**AMFR (E3 ubiquitin-protein ligase AMFR) in Homo sapiens [Q9UKV5] (entries 1 to 184 of 368)**

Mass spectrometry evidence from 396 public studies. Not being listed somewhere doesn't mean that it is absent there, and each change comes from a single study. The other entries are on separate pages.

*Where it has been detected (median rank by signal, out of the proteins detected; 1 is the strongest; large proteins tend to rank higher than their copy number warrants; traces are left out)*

OV231 cells: #1300 of 7200 (1 study)
PEO1 cells: #1500 of 6300 (1 study)
SU.86.86 cells: #2000 of 7900 (1 study)
jejunal enteroids: #2000 of 6700 (1 study)
VL-17A cells: #2000 of 6100 (1 study)
jejunal mucosa: #2200 of 6400 (1 study)
jejunal enterocytes: #2200 of 6200 (1 study)
OV81.2 cells: #2400 of 7200 (1 study)
22Rv1 cells: #2400 of 6700 (3 studies, 1800 to 3200)
HEK293A cells: #1900 of 4400 (1 study)
cultured cancer cells: #2700 of 8300 (1 study)
MDA-MB-468 cells: #2600 of 7400 (2 studies, 2500 to 2600)
brain microvascular endothelial cells: #2400 of 6300 (2 studies, 1300 to 3400)
N/TERT-1 keratinocytes: #2500 of 6900 (1 study)
T-REx-293 cells: #2900 of 8900 (1 study)
hepatocytes: #2200 of 5100 (3 studies, 1700 to 2800)
SK-MEL-147 cells: #2800 of 8000 (1 study)
SNU-387 cells: #2500 of 6300 (2 studies, 1900 to 3100)
placental villi (Homo sapiens with Zika virus): #1800 of 3200 (1 study)
Ishikawa cells: #2600 of 6800 (1 study)
colon goblet cells: #2700 of 6800 (1 study)
CD8+ CAR-T cells: #2600 of 6400 (1 study)
placental villi: #1900 of 3200 (1 study)
PSN1 cells: #3200 of 8900 (1 study)
EBC-1 cells: #2900 of 7100 (1 study)
DU145 cells: #2700 of 6200 (2 studies, 2500 to 2900)
hepatic stellate cells: #2700 of 6400 (1 study)
H441 cells: #3000 of 7600 (3 studies, 1000 to 4000)
pheochromocytoma cells: #2100 of 3600 (1 study)
A431 cells: #3100 of 8000 (2 studies, 2600 to 3600)
fibroblasts: #3000 of 7500 (2 studies, 2200 to 3900)
HT-1080 cells: #3200 of 8500 (2 studies, 2500 to 4000)
glioblastoma cells: #2000 of 3200 (1 study)
HEL cells: #2600 of 5500 (1 study)
granulosa cells: #2500 of 5200 (2 studies, 1900 to 3200)
MIA PaCa-2 cells: #3000 of 6800 (3 studies, 2100 to 3200)
OVCAR-3 cells: #3300 of 8700 (2 studies, 2100 to 4500)
valve interstitial cells: #3100 of 7600 (1 study)
Mast97 cells: #3400 of 8700 (1 study)
transplanted colon organoids: #3000 of 6700 (1 study)
OE33 cells: #2700 of 5500 (1 study)
mesenchymal stem cells: #3000 of 6800 (1 study)
kidney tubules: #2600 of 5000 (1 study)
HEK293 cells: #3100 of 7200 (24 studies, middle half 2300 to 3900)
CD4+ CAR-T cells: #2600 of 5100 (1 study)
U-87 MG cells: #3300 of 7900 (2 studies, 3100 to 3500)
Huh7 cells: #3200 of 7600 (7 studies, 2200 to 5200)
pancreas: #2700 of 5500 (2 studies, 1300 to 4200)
Calu-3 cells: #3200 of 7400 (2 studies, 2700 to 3800)
colon organoids: #3200 of 7500 (1 study)
SK-MEL-28 cells: #3100 of 7000 (2 studies, 1800 to 4400)
induced neurons: #3500 of 8700 (2 studies, 2800 to 4300)
prostate cancer cells: #3700 of 9600 (1 study)
microglia: #3200 of 7200 (1 study)
brain endothelial cells: #3500 of 8500 (1 study)
blood outgrowth endothelial cells: #3500 of 8300 (1 study)
hepatic progenitor cells: #2200 of 3400 (1 study)
LX-2 cells: #3300 of 7300 (2 studies)
skin fibroblasts: #2900 of 5700 (3 studies, 2200 to 3100)
KYSE-270 cells: #3500 of 8300 (1 study)
HCT116 cells: #3200 of 6700 (13 studies, middle half 3000 to 3600)
aortic endothelial cells: #3600 of 8600 (1 study)
HepG2 cells: #3500 of 8000 (10 studies, middle half 3200 to 4700)
primary hepatocytes: #2900 of 5400 (2 studies, 2600 to 3100)
iPSC-derived neurons: #3400 of 7500 (4 studies, 2000 to 4000)
BLM cells: #3400 of 7700 (1 study)
liver sinusoidal endothelial cells: #3200 of 6800 (1 study)
LS180 cells: #4100 of 11000 (1 study)
MFM223 and MDA-MB-231 cells: #3300 of 6900 (1 study)
NCI-H2030 cells: #2900 of 5600 (2 studies, 2300 to 3600)
induced pluripotent stem cells: #3500 of 7800 (9 studies, middle half 3200 to 4200)
iPSC-derived astrocytes: #3300 of 6900 (3 studies, 2100 to 4500)
UM-UC-3 cells: #2900 of 5200 (1 study)
bladder cancer cell lines: #2800 of 4900 (1 study)
MOLM-13 cells: #3200 of 6600 (2 studies, 1700 to 4800)
cholangiocytes: #3400 of 7500 (1 study)
medulloblastoma: #3600 of 8200 (1 study)
U2OS cells: #3700 of 8700 (3 studies, 3400 to 4100)
adrenal gland: #3300 of 6900 (2 studies, 2600 to 4000)
NCI-H1975 cells: #3600 of 7900 (1 study)
LNCaP cells: #3200 of 6300 (4 studies, 1200 to 3600)
H460 cells: #3300 of 6500 (1 study)
neural stem cells: #3700 of 8400 (2 studies, 2500 to 4900)
kidney endothelial cells: #3700 of 8500 (1 study)
medulloblastoma tumor: #3700 of 8300 (1 study)
HCCLM3 cells: #3100 of 5800 (1 study)
cultured breast cell line: #3400 of 6900 (1 study)
HT-29 cells: #3500 of 7500 (5 studies, 2000 to 5700)
HCT-15 cells: #3000 of 5400 (1 study)
RKO cells: #3500 of 7100 (4 studies, 2600 to 3600)
A549 cells: #3700 of 8000 (8 studies, middle half 2400 to 4300)
subcutaneous adipose tissue: #2600 of 3900 (1 study)
dermal fibroblasts: #3300 of 6400 (3 studies, 1900 to 3700)
lung endothelial cells: #3800 of 8500 (1 study)
liver endothelial cells: #3800 of 8400 (1 study)
CD4+ T cells: #3600 of 7700 (2 studies, 1900 to 5300)
PC-3 cells: #3600 of 7500 (5 studies, 1300 to 4200)
JJN-3 cells: #3800 of 8400 (1 study)
Jurkat cells: #3600 of 7600 (6 studies, 2700 to 4200)
induced hepatocytes: #3200 of 5900 (1 study)
aortic smooth muscle cells: #3000 of 5300 (1 study)
MAST109 cells: #3900 of 8700 (1 study)
K562 cells: #3600 of 7500 (10 studies, middle half 2800 to 3800)
1BR3-hTERT cells: #3600 of 7400 (1 study)
HBEC3-KT cells: #2900 of 4600 (1 study)
HEK293T cells: #3600 of 7000 (19 studies, middle half 2800 to 4000)
SK-MEL-2 cells: #3500 of 6600 (1 study)
proximal tubular epithelial cells: #3400 of 6400 (1 study)
OVCAR-8 cells: #3500 of 6600 (1 study)
enteroids: #3400 of 6300 (1 study)
GAMG cells: #3700 of 7400 (1 study)
glioma stem cells: #4000 of 8500 (2 studies, 1400 to 6700)
MD55A3 cells: #3800 of 7700 (1 study)
HAP1 cells: #3700 of 7200 (8 studies, middle half 2700 to 4000)
AC16 cells: #3500 of 6500 (2 studies, 3200 to 3800)
T cells: #3200 of 5100 (1 study)
A1847 cells: #2900 of 4400 (1 study)
Flp-In 293 cells: #3900 of 7700 (1 study)
MDA-MB-231 cells: #3900 of 7800 (6 studies, 2800 to 5400)
fibroblasts (Homo sapiens with Murine respirovirus): #3800 of 7300 (1 study)
liver: #3300 of 5400 (2 studies, 3100 to 3600)
cultured adipocytes: #3500 of 6000 (1 study)
cardiac endothelial cells: #4100 of 8400 (1 study)
U937 cells: #3000 of 4400 (1 study)
1321N1 cells: #4700 of 11000 (1 study)
Panc-1 cells: #3900 of 7200 (4 studies, 3400 to 4800)
HaCaT cells: #4300 of 9000 (2 studies, 4000 to 4600)
DLD-1 cells: #4300 of 8900 (3 studies, 4100 to 5000)
pancreatic cancer cells: #3900 of 7000 (2 studies, 3400 to 4400)
HUVEC-CS cells: #3500 of 5900 (1 study)
A673 cells: #3700 of 6300 (1 study)
LGG275 astrocytoma cells: #3400 of 5300 (1 study)
MCF10A cells: #4000 of 7300 (4 studies, 2600 to 4900)
iPSC-derived dopaminergic neurons: #4400 of 8800 (1 study)
RCC4 cells: #3700 of 6300 (1 study)
BT-20 cells: #4200 of 8100 (1 study)
SH-SY5Y cells: #4300 of 8600 (6 studies, 3500 to 5900)
Flp-In T-REx 293 cells: #4300 of 8300 (1 study)
kidney: #3500 of 5400 (2 studies, 2600 to 4300)
Huh7 cells (Homo sapiens with MERS coronavirus): #3900 of 6900 (1 study)
EGI-1 cells: #3600 of 5800 (1 study)
HEK293 Flp-In cells: #4300 of 8400 (1 study)
BT40 cells: #3200 of 4600 (1 study)
HUVEC: #4400 of 8500 (3 studies, 4100 to 4400)
U251 cells: #3500 of 5400 (3 studies, 2400 to 3700)
OCI-Ly1 cells: #4200 of 7900 (1 study)
embryoid bodies: #4000 of 7200 (1 study)
MM.1S cells: #3900 of 6900 (2 studies, 2800 to 5100)
prefrontal cortex: #4400 of 8500 (1 study)
liver spheroids: #3700 of 5900 (1 study)
KMS-34 cells: #3300 of 4700 (1 study)
gingival fibroblasts (Homo sapiens with Human alphaherpesvirus 1): #3400 of 5200 (1 study)
iPSC-derived macrophages: #4600 of 9100 (1 study)
Ramos cells: #3900 of 6700 (2 studies, 3600 to 4200)
MCF-7 cells: #4200 of 7600 (10 studies, middle half 3700 to 4600)
KCNR cells: #4600 of 8700 (1 study)
iPSC-derived cardiomyocytes: #4600 of 8800 (2 studies, 4500 to 4600)
skin tumor: #3900 of 6500 (1 study)
KM12SM cells: #4000 of 6700 (1 study)
BJ-5ta cells: #3900 of 6400 (1 study)
MEG-01 cells: #4200 of 7300 (2 studies, 3500 to 4900)
BE(2)-C cells: #4200 of 7400 (1 study)
A549 cells (Homo sapiens with Human adenovirus C serotype 5): #3700 of 5600 (1 study)
A549 cells (Homo sapiens with Influenza A virus): #4600 of 8800 (2 studies, 3400 to 5800)
HEL92.1.7 cells: #3800 of 5800 (1 study)
SaOS-2 cells: #4100 of 7000 (1 study)
TT cells: #4500 of 8100 (1 study)
foreskin fibroblasts: #4300 of 7200 (1 study)
WM239A cells: #4300 of 7200 (1 study)
SW1463 cells: #4700 of 8600 (1 study)
HL-60 cells: #3900 of 5900 (1 study)
NCI-H660 cells: #4900 of 9500 (1 study)
KM12 cells: #4200 of 6700 (1 study)
A375 cells: #4500 of 8000 (3 studies, 3900 to 5300)
endothelial colony forming cells: #4600 of 8300 (1 study)
Calu-3 cells (Homo sapiens with Severe acute respiratory syndrome coronavirus 2): #4400 of 7400 (3 studies, 2800 to 4900)
intestinal organoid monolayers (Homo sapiens with microbial community): #4100 of 6300 (1 study)
NCI-H929 cells: #4800 of 8500 (1 study)
bronchial epithelial cells: #3800 of 5500 (1 study)
Caco-2 cells (Homo sapiens with Severe acute respiratory syndrome coronavirus 2): #4500 of 7400 (1 study)
monocyte-derived macrophages: #4000 of 5900 (3 studies, 2200 to 4000)
Caco-2 cells: #4500 of 7400 (1 study)
IMR-90 cells: #4500 of 7500 (1 study)
trophectoderm-like cells: #4800 of 8600 (1 study)